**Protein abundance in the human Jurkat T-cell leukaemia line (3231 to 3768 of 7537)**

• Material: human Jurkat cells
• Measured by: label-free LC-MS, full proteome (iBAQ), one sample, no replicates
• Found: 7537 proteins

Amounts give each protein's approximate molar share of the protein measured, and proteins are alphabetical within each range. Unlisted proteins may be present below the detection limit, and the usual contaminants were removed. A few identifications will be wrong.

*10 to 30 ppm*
• AACS, Acetoacetyl-CoA synthetase
• AASS, Alpha-aminoadipic semialdehyde synthase, mitochondrial
• ABHD12, Lysophosphatidylserine lipase ABHD12
• ABI3, ABI gene family member 3
• ACP2, Lysosomal acid phosphatase
• ACSL1, Long-chain-fatty-acid--CoA ligase 1
• ACSS2, Acetyl-coenzyme A synthetase, cytoplasmic
• ADA2, Adenosine deaminase 2
• ADGRE5, Adhesion G protein-coupled receptor E5
• AGO1, Protein argonaute-1
• AHCYL2, Adenosylhomocysteinase 3
• AHNAK, Neuroblast differentiation-associated protein AHNAK
• AKT2, RAC-beta serine/threonine-protein kinase
• ALAD, Delta-aminolevulinic acid dehydratase
• ALDH3A2, Aldehyde dehydrogenase family 3 member A2
• ALG1, Chitobiosyldiphosphodolichol beta-mannosyltransferase
• ALG8, Dolichyl pyrophosphate Glc1Man9GlcNAc2 alpha-1,3-glucosyltransferase
• ALKBH3, Alpha-ketoglutarate-dependent dioxygenase alkB homolog 3
• AMFR, E3 ubiquitin-protein ligase AMFR
• ANAPC4, Anaphase-promoting complex subunit 4
• ANKLE2, Ankyrin repeat and LEM domain-containing protein 2
• ANKRD13A, Ankyrin repeat domain-containing protein 13A
• ANKRD17, Ankyrin repeat domain-containing protein 17
• ANKRD28, Serine/threonine-protein phosphatase 6 regulatory ankyrin repeat subunit A
• AP1G2, AP-1 complex subunit gamma-like 2
• APOBEC3F, DNA dC->dU-editing enzyme APOBEC-3F
• APOL2, Apolipoprotein L2
• ARHGAP30, Rho GTPase-activating protein 30
• ARHGAP9, Rho GTPase-activating protein 9
• ARIH1, E3 ubiquitin-protein ligase ARIH1
• ARL4C, ADP-ribosylation factor-like protein 4C
• ARRDC1, Arrestin domain-containing protein 1
• ASAH1, Acid ceramidase
• ATF2, Cyclic AMP-dependent transcription factor ATF-2
• ATG7, Ubiquitin-like modifier-activating enzyme ATG7
• ATP1A3, Sodium/potassium-transporting ATPase subunit alpha-3
• ATP6V0A2, V-type proton ATPase 116 kDa subunit a 2
• ATXN7L3B, Ataxin-7-like protein 3B
• BASP1, Brain acid soluble protein 1
• BCR, Breakpoint cluster region protein
• BECN1, Beclin-1
• BICD2, Protein bicaudal D homolog 2
• BPNT2, Golgi-resident adenosine 3',5'-bisphosphate 3'-phosphatase
• BRAT1, Integrator complex assembly factor BRAT1
• BSDC1, BSD domain-containing protein 1
• BTAF1, TATA-binding protein-associated factor 172
• BUB1B, Mitotic checkpoint serine/threonine-protein kinase BUB1 beta
• C12orf57, Protein C10
• C19orf47, Uncharacterized protein C19orf47
• C2orf49, Ashwin
• C8orf82, UPF0598 protein C8orf82
• CA8, Carbonic anhydrase-related protein
• CADM1, Cell adhesion molecule 1
• CADPS, Calcium-dependent secretion activator 1
• CAMLG, Guided entry of tail-anchored proteins factor CAMLG
• CAND2, Cullin-associated NEDD8-dissociated protein 2
• CAST, Calpastatin
• CBS, Cystathionine beta-synthase
• CBX8, Chromobox protein homolog 8
• CCDC117, Coiled-coil domain-containing protein 117
• CCDC51, Mitochondrial potassium channel
• CCDC59, Thyroid transcription factor 1-associated protein 26
• CCDC91, Coiled-coil domain-containing protein 91
• CCM2, Cerebral cavernous malformations 2 protein
• CCNH, Cyclin-H
• CCZ1/CCZ1B, Vacuolar fusion protein CCZ1 homolog
• CD1E, T-cell surface glycoprotein CD1e, membrane-associated
• CD48, CD48 antigen
• CD82, CD82 antigen
• CDC45, Cell division control protein 45 homolog
• CDH1, Cadherin-1
• CDK4, Cyclin-dependent kinase 4
• CDKAL1, Threonylcarbamoyladenosine tRNA methylthiotransferase
• CENPH, Centromere protein H
• CENPM, Centromere protein M
• CEP131, Centrosomal protein of 131 kDa
• CEP55, Centrosomal protein of 55 kDa
• CETN3, Centrin-3
• CHAC2, Glutathione-specific gamma-glutamylcyclotransferase 2
• CHAF1A, Chromatin assembly factor 1 subunit A
• CHD1, Chromodomain-helicase-DNA-binding protein 1
• CHD8, Chromodomain-helicase-DNA-binding protein 8
• CHLSN, Protein cholesin
• CHST11, Carbohydrate sulfotransferase 11
• CIAO3, Cytosolic iron-sulfur assembly component 3
• CIP2A, Protein CIP2A
• CIT, Citron Rho-interacting kinase
• CLCN7, H(+)/Cl(-) exchange transporter 7
• CLIP1, CAP-Gly domain-containing linker protein 1
• CLP1, Polyribonucleotide 5'-hydroxyl-kinase Clp1
• CLPTM1, Putative lipid scramblase CLPTM1
• CLPTM1L, Lipid scramblase CLPTM1L
• CLYBL, Citramalyl-CoA lyase, mitochondrial
• CMTR1, Cap-specific mRNA (nucleoside-2'-O-)-methyltransferase 1
• CNOT6L, CCR4-NOT transcription complex subunit 6-like
• COA7, Cytochrome c oxidase assembly factor 7
• COG6, Conserved oligomeric Golgi complex subunit 6
• COG8, Conserved oligomeric Golgi complex subunit 8
• COMMD3-BMI1, Polycomb complex protein BMI-1
• COQ5, 2-methoxy-6-polyprenyl-1,4-benzoquinol methylase, mitochondrial
• COQ9, Ubiquinone biosynthesis protein COQ9, mitochondrial
• CPVL, Probable serine carboxypeptidase CPVL
• CRK, Adapter molecule crk
• CTNNA1, Catenin alpha-1
• CWC22, Pre-mRNA-splicing factor CWC22 homolog
• CXXC1, CXXC-type zinc finger protein 1
• DAXX, Death domain-associated protein 6
• DCP1B, mRNA-decapping enzyme 1B
• DDX27, Probable ATP-dependent RNA helicase DDX27
• DDX55, ATP-dependent RNA helicase
• DENND1C, DENN domain-containing protein 1C
• DENND6A, Protein DENND6A
• DGKZ, Diacylglycerol kinase zeta
• DHX38, Pre-mRNA-splicing factor ATP-dependent RNA helicase PRP16
• DNAJA3, DnaJ homolog subfamily A member 3, mitochondrial
• DNAJA4, DnaJ homolog subfamily A member 4
• DNAJC5, DnaJ homolog subfamily C member 5
• DOCK7, Dedicator of cytokinesis protein 7
• DSCC1, Sister chromatid cohesion protein DCC1
• DTWD2, tRNA-uridine aminocarboxypropyltransferase 2
• DTX3L, E3 ubiquitin-protein ligase DTX3L
• DYNC1LI2, Cytoplasmic dynein 1 light intermediate chain 2
• DYRK1A, Dual specificity tyrosine-phosphorylation-regulated kinase 1A
• EARS2, Nondiscriminating glutamyl-tRNA synthetase EARS2, mitochondrial
• ECI1, Enoyl-CoA delta isomerase 1, mitochondrial
• ECPAS, Proteasome adapter and scaffold protein ECM29
• EIF2B2, Translation initiation factor eIF2B subunit beta
• ELOA, Elongin-A
• ELP2, Elongator complex protein 2
• ELP6, Elongator complex protein 6
• EMB, Embigin
• EMC10, ER membrane protein complex subunit 10
• EMC4, ER membrane protein complex subunit 4
• EML4, Echinoderm microtubule-associated protein-like 4
• ENDOD1, Endonuclease domain-containing 1 protein
• ENPP4, Bis(5'-adenosyl)-triphosphatase ENPP4
• EPB41L4B, Band 4.1-like protein 4B
• ERCC3, General transcription and DNA repair factor IIH helicase/translocase subunit XPB
• ERCC5, DNA excision repair protein ERCC-5
• ERGIC2, Endoplasmic reticulum-Golgi intermediate compartment protein 2
• ERLIN1, Erlin-1
• ETFDH, Electron transfer flavoprotein-ubiquinone oxidoreductase, mitochondrial
• F11R, Junctional adhesion molecule A
• F5H1R7
• F8A1, 40-kDa huntingtin-associated protein
• FADD, FAS-associated death domain protein
• FAM169A, Soluble lamin-associated protein of 75 kDa
• FAM177A1, Protein FAM177A1
• FAM210A, Protein FAM210A
• FAM76B, Protein FAM76B
• FAM91A1, Protein FAM91A1
• FARS2, Phenylalanine--tRNA ligase, mitochondrial
• FBXL18, F-box/LRR-repeat protein 18
• FBXO22, F-box only protein 22
• FCF1, rRNA-processing protein FCF1 homolog
• FCHO1, F-BAR domain only protein 1
• FIBP, Acidic fibroblast growth factor intracellular-binding protein
• FLOT1, Flotillin-1
• FNTB, Protein farnesyltransferase subunit beta
• FOXRED1, FAD-dependent oxidoreductase domain-containing protein 1
• FSD1, Fibronectin type III and SPRY domain-containing protein 1
• FTL, Ferritin light chain
• GEMIN8, Gem-associated protein 8
• GHITM, Growth hormone-inducible transmembrane protein
• GLYR1, Cytokine-like nuclear factor N-PAC
• GMNN, Geminin
• GNAO1, Guanine nucleotide-binding protein G(o) subunit alpha
• GNPAT, Dihydroxyacetone phosphate acyltransferase
• GOLGA7, Golgin subfamily A member 7
• GPAA1, GPI-anchor transamidase component GPAA1
• GPX1, Glutathione peroxidase 1
• GRHL2, Grainyhead-like protein 2 homolog
• GSTCD, Glutathione S-transferase C-terminal domain-containing protein
• GTF2H4, General transcription factor IIH subunit 4
• GTF3C2, General transcription factor 3C polypeptide 2
• GTPBP3, 5-taurinomethyluridine-[tRNA] synthase subunit GTPB3, mitochondrial
• GUSB, Beta-glucuronidase
• HACL1, 2-hydroxyacyl-CoA lyase 1
• HAUS3, HAUS augmin-like complex subunit 3
• HAUS4, HAUS augmin-like complex subunit 4
• HAUS5, HAUS augmin-like complex subunit 5
• HDAC6, Protein deacetylase HDAC6
• HDHD3, Haloacid dehalogenase-like hydrolase domain-containing protein 3
• HERC4, Probable E3 ubiquitin-protein ligase HERC4
• HINT3, Adenosine 5'-monophosphoramidase HINT3
• HNRNPH2, Heterogeneous nuclear ribonucleoprotein H2
• HPS6, BLOC-2 complex member HPS6
• HSD17B11, Estradiol 17-beta-dehydrogenase 11
• HSPA13, Heat shock 70 kDa protein 13
• IBA57, Iron-sulfur cluster assembly factor IBA57, mitochondrial
• IFIT5, Interferon-induced protein with tetratricopeptide repeats 5
• IKZF2, Zinc finger protein Helios
• ING4, Inhibitor of growth protein 4
• INTS10, Integrator complex subunit 10
• INTS11, Integrator complex subunit 11
• INTS9, Integrator complex subunit 9
• IPO8, Importin-8
• IREB2, Iron-responsive element-binding protein 2
• IRF2BPL, Probable E3 ubiquitin-protein ligase IRF2BPL
• ISCA2, Iron-sulfur cluster assembly 2 homolog, mitochondrial
• ISG15, Ubiquitin-like protein ISG15
• ITCH, E3 ubiquitin-protein ligase Itchy homolog
• ITGAL, Integrin alpha-L
• ITGB1BP1, Integrin beta-1-binding protein 1
• ITM2B, Integral membrane protein 2B
• ITSN2, Intersectin-2
• JMJD6, Bifunctional arginine demethylase and lysyl-hydroxylase JMJD6
• JUP, Junction plakoglobin
• KCMF1, E3 ubiquitin-protein ligase KCMF1
• KLF16, Krueppel-like factor 16
• KLHDC4, Kelch domain-containing protein 4
• KLHL6, Kelch-like protein 6
• KPNA6, Importin subunit alpha-7
• KYAT1, Kynurenine--oxoglutarate transaminase 1
• LACTB, Serine beta-lactamase-like protein LACTB, mitochondrial
• LAMP3, Lysosome-associated membrane glycoprotein 3
• LDAF1, Lipid droplet assembly factor 1
• LDAH, Lipid droplet-associated hydrolase
• LEMD3, Inner nuclear membrane protein Man1
• LGALSL, Galectin-related protein
• LHPP, Phospholysine phosphohistidine inorganic pyrophosphate phosphatase
• LIMD1, LIM domain-containing protein 1
• LIN54, Protein lin-54 homolog
• LNPK, Endoplasmic reticulum junction formation protein lunapark
• LPCAT1, Lysophosphatidylcholine acyltransferase 1
• LPCAT2, Lysophosphatidylcholine acyltransferase 2
• LPCAT3, Lysophospholipid acyltransferase 5
• LRSAM1, E3 ubiquitin-protein ligase LRSAM1
• LSAMP, Limbic system-associated membrane protein
• LSM14A, Protein LSM14 homolog A
• LUZP1, Leucine zipper protein 1
• LZIC, Protein LZIC
• MACROH2A1, Core histone macro-H2A.1
• MAN2B1, Lysosomal alpha-mannosidase
• MAP1B, Microtubule-associated protein 1B
• MAP2K5, Dual specificity mitogen-activated protein kinase kinase 5
• MAP2K7, Dual specificity mitogen-activated protein kinase kinase 7
• MARK3, MAP/microtubule affinity-regulating kinase 3
• MAZ, Myc-associated zinc finger protein
• MCCC1, Methylcrotonoyl-CoA carboxylase subunit alpha, mitochondrial
• MECP2, Methyl-CpG-binding protein 2
• MED1, Mediator of RNA polymerase II transcription subunit 1
• MED14, Mediator of RNA polymerase II transcription subunit 14
• MED15, Mediator of RNA polymerase II transcription subunit 15
• MED16, Mediator of RNA polymerase II transcription subunit 16
• MED21, Mediator of RNA polymerase II transcription subunit 21
• MED23, Mediator of RNA polymerase II transcription subunit 23
• MED24, Mediator of RNA polymerase II transcription subunit 24
• MED31, Mediator of RNA polymerase II transcription subunit 31
• MEF2D, Myocyte-specific enhancer factor 2D
• METTL13, eEF1A lysine and N-terminal methyltransferase
• METTL26, Methyltransferase-like 26
• MGAT1, Alpha-1,3-mannosyl-glycoprotein 2-beta-N-acetylglucosaminyltransferase
• MGME1, Mitochondrial genome maintenance exonuclease 1
• Mgu, Uroporphyrinogen-III synthase
• MIA3, Transport and Golgi organization protein 1 homolog
• MID1IP1, Mid1-interacting protein 1
• MITD1, MIT domain-containing protein 1
• MOB3A, MOB kinase activator 3A
• MON2, Protein MON2 homolog
• MPC2, Mitochondrial pyruvate carrier 2
• MPPED2, Metallophosphoesterase MPPED2
• MRPL18, Large ribosomal subunit protein uL18m
• MRPL3, Large ribosomal subunit protein uL3m
• MRPL40, Large ribosomal subunit protein mL40
• MRPL43, Large ribosomal subunit protein mL43
• MRPL46, Large ribosomal subunit protein mL46
• MRPL47, Large ribosomal subunit protein uL29m
• MRPL49, Large ribosomal subunit protein mL49
• MRPS24, Small ribosomal subunit protein uS3m
• MRRF, Ribosome-recycling factor, mitochondrial
• MT-ND5, NADH-ubiquinone oxidoreductase chain 5
• MTHFS, 5-formyltetrahydrofolate cyclo-ligase
• MTMR14, Phosphatidylinositol-3,5-bisphosphate 3-phosphatase MTMR14
• MTOR, Serine/threonine-protein kinase mTOR
• MTPAP, Poly(A) RNA polymerase, mitochondrial
• MTRES1, Mitochondrial transcription rescue factor 1
• MYB, Transcriptional activator Myb
• MYO6, Unconventional myosin-VI
• NADSYN1, Glutamine-dependent NAD(+) synthetase
• NAPRT, Nicotinate phosphoribosyltransferase
• NCAPD3, Condensin-2 complex subunit D3
• NCAPG2, Condensin-2 complex subunit G2
• NCAPH2, Condensin-2 complex subunit H2
• NCOA5, Nuclear receptor coactivator 5
• NCOR1, Nuclear receptor corepressor 1
• NDUFA12, NADH dehydrogenase [ubiquinone] 1 alpha subcomplex subunit 12
• NDUFA13, NADH dehydrogenase [ubiquinone] 1 alpha subcomplex subunit 13
• NDUFB3, NADH dehydrogenase [ubiquinone] 1 beta subcomplex subunit 3
• NDUFB7, NADH dehydrogenase [ubiquinone] 1 beta subcomplex subunit 7
• NDUFS2, NADH dehydrogenase [ubiquinone] iron-sulfur protein 2, mitochondrial
• NIBAN2, Protein Niban 2
• NISCH, Nischarin
• NKIRAS2, NF-kappa-B inhibitor-interacting Ras-like protein 2
• NLE1, Notchless protein homolog 1
• NME4, Nucleoside diphosphate kinase, mitochondrial
• NME7, Nucleoside diphosphate kinase homolog 7
• NOM1, Nucleolar MIF4G domain-containing protein 1
• NR2C2, Nuclear receptor subfamily 2 group C member 2
• NR3C1, Glucocorticoid receptor
• NSMAF, Protein FAN
• NUB1, NEDD8 ultimate buster 1
• NUF2, Kinetochore protein Nuf2
• NUP133, Nuclear pore complex protein Nup133
• NUP35, Nucleoporin NUP35
• OAT, Ornithine aminotransferase, mitochondrial
• OGA, Protein O-GlcNAcase
• OGFOD1, Prolyl 3-hydroxylase OGFOD1
• ORAI1, Calcium release-activated calcium channel protein 1
• ORC4, Origin recognition complex subunit 4
• ORC6, Origin recognition complex subunit 6
• OXSM, 3-oxoacyl-[acyl-carrier-protein] synthase, mitochondrial
• P3H1, Prolyl 3-hydroxylase 1
• P4HA1, Prolyl 4-hydroxylase subunit alpha-1
• PACSIN3, Protein kinase C and casein kinase substrate in neurons protein 3
• PAN2, PAN2-PAN3 deadenylation complex catalytic subunit PAN2
• PARP12, Protein mono-ADP-ribosyltransferase PARP12
• PARP16, Protein mono-ADP-ribosyltransferase PARP16
• PBXIP1, Pre-B-cell leukemia transcription factor-interacting protein 1
• PCCA, Propionyl-CoA carboxylase alpha chain, mitochondrial
• PCCB, Propionyl-CoA carboxylase beta chain, mitochondrial
• PCGF6, Polycomb group RING finger protein 6
• PDCL, Phosducin-like protein
• PDF, Peptide deformylase, mitochondrial
• PDK1, [Pyruvate dehydrogenase (acetyl-transferring)] kinase isozyme 1, mitochondrial
• PEA15, Astrocytic phosphoprotein PEA-15
• PECR, Peroxisomal trans-2-enoyl-CoA reductase
• PELP1, Proline-, glutamic acid- and leucine-rich protein 1
• PEX19/DCAF8, Peroxisomal biogenesis factor 19
• PEX5, Peroxisomal targeting signal 1 receptor
• PGM3, Phosphoacetylglucosamine mutase
• PIK3R1, Phosphatidylinositol 3-kinase regulatory subunit alpha
• PIK3R4, Phosphoinositide 3-kinase regulatory subunit 4
• PINX1, PIN2/TERF1-interacting telomerase inhibitor 1
• PLEKHF1, Pleckstrin homology domain-containing family F member 1
• PLS1, Plastin-1
• PMF1, Polyamine-modulated factor 1
• PNO1, RNA-binding protein PNO1
• POGLUT1, Protein O-glucosyltransferase 1
• POLB, DNA polymerase beta
• POLR1A, DNA-directed RNA polymerase I subunit RPA1
• POLR1G, DNA-directed RNA polymerase I subunit RPA34
• POLR2C, DNA-directed RNA polymerase II subunit RPB3
• POLR3C, DNA-directed RNA polymerase III subunit RPC3
• POLR3F, DNA-directed RNA polymerase III subunit RPC6
• PPHLN1, Periphilin-1
• PPIL2, RING-type E3 ubiquitin-protein ligase PPIL2
• PPIL4, Peptidyl-prolyl cis-trans isomerase-like 4
• PPP3CC, Serine/threonine-protein phosphatase 2B catalytic subunit gamma isoform
• PPP4R1, Serine/threonine-protein phosphatase 4 regulatory subunit 1
• PPP6R2, Serine/threonine-protein phosphatase 6 regulatory subunit 2
• PRC1, Protein regulator of cytokinesis 1
• PRCP, Lysosomal Pro-X carboxypeptidase
• PREB, Guanine nucleotide-exchange factor SEC12
• PRIM1, DNA primase small subunit
• PRKAB1, 5'-AMP-activated protein kinase subunit beta-1
• PRORP, Mitochondrial ribonuclease P catalytic subunit
• PRPF39, Pre-mRNA-processing factor 39
• PRTFDC1, Phosphoribosyltransferase domain-containing protein 1
• PRUNE1, Exopolyphosphatase PRUNE1
• PTGR2, Prostaglandin reductase 2
• PTGR3, Prostaglandin reductase 3
• PTPMT1, Phosphatidylglycerophosphatase and protein-tyrosine phosphatase 1
• PTRH1, Peptidyl-tRNA hydrolase
• PUM3, Pumilio homolog 3
• PUS1, Pseudouridylate synthase 1 homolog
• PVR, Poliovirus receptor
• PWP1, Periodic tryptophan protein 1 homolog
• RAB11FIP1, Rab11 family-interacting protein 1
• RAB28, Ras-related protein Rab-28
• RAB37, Ras-related protein Rab-37
• RAB39B, Ras-related protein Rab-39B
• RAB3GAP1, Rab3 GTPase-activating protein catalytic subunit
• RAB6B, Ras-related protein Rab-6B
• RABEP1, Rab GTPase-binding effector protein 1
• RABEP2, Rab GTPase-binding effector protein 2
• RABGGTB, Geranylgeranyl transferase type-2 subunit beta
• RAD21, Double-strand-break repair protein rad21 homolog
• RALBP1, RalA-binding protein 1
• RANBP10, Ran-binding protein 10
• RARS2, Probable arginine--tRNA ligase, mitochondrial
• RASSF2, Ras association domain-containing protein 2
• RBBP6, E3 ubiquitin-protein ligase RBBP6
• RBCK1, RanBP-type and C3HC4-type zinc finger-containing protein 1
• RDH14, Retinol dehydrogenase 14
• RFX1, MHC class II regulatory factor RFX1
• RHOT2, Mitochondrial Rho GTPase 2
• RIOX2, Ribosomal oxygenase 2
• RNF113A, E3 ubiquitin-protein ligase RNF113A
• RNF115, E3 ubiquitin-protein ligase RNF115
• RNF138, E3 ubiquitin-protein ligase RNF138
• RNGTT, mRNA-capping enzyme
• ROCK2, Rho-associated protein kinase 2
• RPL7L1, Ribosomal protein uL30-like
• RPP38, Ribonuclease P protein subunit p38
• RPTOR, Regulatory-associated protein of mTOR
• RRAGA/RRAGB, Ras-related GTP-binding protein A
• RRAGD, Ras-related GTP-binding protein D
• RSBN1, Lysine-specific demethylase 9
• RSBN1L, Lysine-specific demethylase RSBN1L
• RTTN, Rotatin
• RWDD4, RWD domain-containing protein 4
• SAC3D1, SAC3 domain-containing protein 1
• SAFB, Scaffold attachment factor B1
• SAMD9, Sterile alpha motif domain-containing protein 9
• SCAF4, SR-related and CTD-associated factor 4
• SCARB2, Lysosome membrane protein 2
• SCD5, Stearoyl-CoA desaturase 5
• SCLY, Selenocysteine lyase
• SDAD1, Protein SDA1 homolog
• SDF4, 45 kDa calcium-binding protein
• SEC24A, Protein transport protein Sec24A
• SEC24D, Protein transport protein Sec24D
• SEL1L, Protein sel-1 homolog 1
• SENP3, Sentrin-specific protease 3
• SEPHS2, Selenide, water dikinase 2
• SEPTIN8, Septin-8
• SIKE1, Suppressor of IKBKE 1
• SKA1, SKA complex subunit 1
• SKA3, Spindle and kinetochore-associated protein 3
• SLC12A7, Solute carrier family 12 member 7
• SLC1A4, Neutral amino acid transporter A
• SLC27A4, Long-chain fatty acid transport protein 4
• SLC2A5, Solute carrier family 2, facilitated glucose transporter member 5
• SLC44A1, Choline transporter-like protein 1
• SMAD4, Mothers against decapentaplegic homolog 4
• SMIM7, Small integral membrane protein 7
• SNTB2, Beta-2-syntrophin
• SNX17, Sorting nexin-17
• SNX8, Sorting nexin-8
• SNX9, Sorting nexin-9
• SORT1, Sortilin
• SP2, Transcription factor Sp2
• SPA17, Sperm surface protein Sp17
• SPART, Spartin
• SPAST, Spastin
• SPINDOC, Spindlin interactor and repressor of chromatin-binding protein
• SRA1, Steroid receptor RNA activator 1
• SRC, Proto-oncogene tyrosine-protein kinase Src
• SRGAP2, SLIT-ROBO Rho GTPase-activating protein 2
• SS18, Protein SSXT
• STEEP1, STING ER exit protein
• STK10, Serine/threonine-protein kinase 10
• STK17B, Serine/threonine-protein kinase 17B
• STK38, Serine/threonine-protein kinase 38
• STRIP1, Striatin-interacting protein 1
• STX10, Syntaxin-10
• STX5, Syntaxin-5
• SWAP70, Switch-associated protein 70
• TAB1, TGF-beta-activated kinase 1 and MAP3K7-binding protein 1
• TAF15, TATA-binding protein-associated factor 2N
• TAF9, Transcription initiation factor TFIID subunit 9
• TAPT1, Transmembrane anterior posterior transformation protein 1 homolog
• TBC1D22A, TBC1 domain family member 22A
• TBC1D2B, TBC1 domain family member 2B
• TBC1D9B, TBC1 domain family member 9B
• TBCCD1, TBCC domain-containing protein 1
• TBK1, Serine/threonine-protein kinase TBK1
• TBP/TBPL2, TATA-box-binding protein
• TDRKH, Tudor and KH domain-containing protein
• TEX30, Testis-expressed protein 30
• THAP11, THAP domain-containing protein 11
• THOC7, THO complex subunit 7
• TIA1, Cytotoxic granule associated RNA binding protein TIA1
• TIFA, TRAF-interacting protein with FHA domain-containing protein A
• TIMELESS, Protein timeless homolog
• TIMM8B, Mitochondrial import inner membrane translocase subunit Tim8 B
• TM9SF2, Transmembrane 9 superfamily member 2
• TMEM165, Putative divalent cation/proton antiporter TMEM165
• TMEM30A, Cell cycle control protein 50A
• TMEM65, Transmembrane protein 65
• TMEM70, Transmembrane protein 70, mitochondrial
• TMEM97, Sigma intracellular receptor 2
• TMX3, Protein disulfide-isomerase TMX3
• TOLLIP, Toll-interacting protein
• TOPBP1, DNA topoisomerase 2-binding protein 1
• TPMT, Thiopurine S-methyltransferase
• TRAPPC13, Trafficking protein particle complex subunit 13
• TRAPPC9, Trafficking protein particle complex subunit 9
• TRIM56, E3 ubiquitin-protein ligase TRIM56
• TRIP12, E3 ubiquitin-protein ligase TRIP12
• TRMT1, tRNA (guanine(26)-N(2))-dimethyltransferase
• TRMT2A, tRNA (uracil-5-)-methyltransferase homolog A
• TRMT5, tRNA (guanine(37)-N(1))-methyltransferase
• TSEN34, tRNA-splicing endonuclease subunit Sen34
• TTC19, Tetratricopeptide repeat protein 19, mitochondrial
• TTF2, Transcription termination factor 2
• TUBB8, Tubulin beta-8 chain
• TUBGCP4, Gamma-tubulin complex component 4
• TXNDC9, Thioredoxin domain-containing protein 9
• UAP1, UDP-N-acetylhexosamine pyrophosphorylase
• UBASH3B, Ubiquitin-associated and SH3 domain-containing protein B
• UBE2C, Ubiquitin-conjugating enzyme E2 C
• UBE2F, NEDD8-conjugating enzyme UBE2F
• UBE3C, Ubiquitin-protein ligase E3C
• UBR1, E3 ubiquitin-protein ligase UBR1
• UBXN6, UBX domain-containing protein 6
• UHRF2, E3 ubiquitin-protein ligase UHRF2
• UQCC2, Ubiquinol-cytochrome c reductase complex assembly factor 2
• URI1, Unconventional prefoldin RPB5 interactor 1
• USF1, Upstream stimulatory factor 1
• USP13, Ubiquitin carboxyl-terminal hydrolase 13
• USP15, Ubiquitin carboxyl-terminal hydrolase 15
• USP19, Ubiquitin carboxyl-terminal hydrolase 19
• USP9X, Ubiquitin carboxyl-terminal hydrolase 9X
• UTP18, U3 small nucleolar RNA-associated protein 18 homolog
• UTP23, rRNA-processing protein UTP23 homolog
• VCL, Vinculin
• VPS28, Vacuolar protein sorting-associated protein 28 homolog
• VPS35L, VPS35 endosomal protein-sorting factor-like
• VPS51, Vacuolar protein sorting-associated protein 51 homolog
• VPS52, Vacuolar protein sorting-associated protein 52 homolog
• VPS72, Vacuolar protein sorting-associated protein 72 homolog
• VWA5A, von Willebrand factor A domain-containing protein 5A
• WAPL, Wings apart-like protein homolog
• WASHC3, WASH complex subunit 3
• WASHC4, WASH complex subunit 4
• WBP4, WW domain-binding protein 4
• WDR11, WD repeat-containing protein 11
• WDR33, pre-mRNA 3' end processing protein WDR33
• WDR44, WD repeat-containing protein 44
• YBX3, Y-box-binding protein 3
• YEATS4, YEATS domain-containing protein 4
• YJU2, Splicing factor YJU2
• YOD1, Ubiquitin thioesterase OTU1
• ZCRB1, Zinc finger CCHC-type and RNA-binding motif-containing protein 1
• ZFAND1, AN1-type zinc finger protein 1
• ZFPL1, Zinc finger protein-like 1
• ZFYVE19, Abscission/NoCut checkpoint regulator
• ZMYND8, MYND-type zinc finger-containing chromatin reader ZMYND8
• ZNF148, Zinc finger protein 148
• ZNF24, Zinc finger protein 24
• ZNF326, DBIRD complex subunit ZNF326
• ZNF428, Zinc finger protein 428
• ZNF511, Zinc finger protein 511
• ZNF638, Zinc finger protein 638
• ZNF639, Zinc finger protein 639
• ZNRF2, E3 ubiquitin-protein ligase ZNRF2